**Toxoplasma gondii TGGT1_229920 – Transmembrane protein**

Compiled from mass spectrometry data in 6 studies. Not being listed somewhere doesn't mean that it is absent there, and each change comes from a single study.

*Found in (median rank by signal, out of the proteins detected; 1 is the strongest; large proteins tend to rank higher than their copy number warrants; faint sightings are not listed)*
* tachyzoites	rank 520 of 4400 (3 studies, 470 to 690)
* cultured cells	rank 500 of 2600 (1 study)

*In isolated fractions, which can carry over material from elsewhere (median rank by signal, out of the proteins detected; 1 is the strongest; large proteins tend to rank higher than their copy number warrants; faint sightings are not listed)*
* tachyzoites, cytoskeleton	rank 140 of 980 (1 study)

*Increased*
* Toxoplasma gondii tachyzoites (RH dKU80 background) complemented with TgPRO, grown in human fibroblasts and isolated; 1% oxygen vs 21% oxygen, in parasites with wild-type TgPRO: 1.4× (n=3)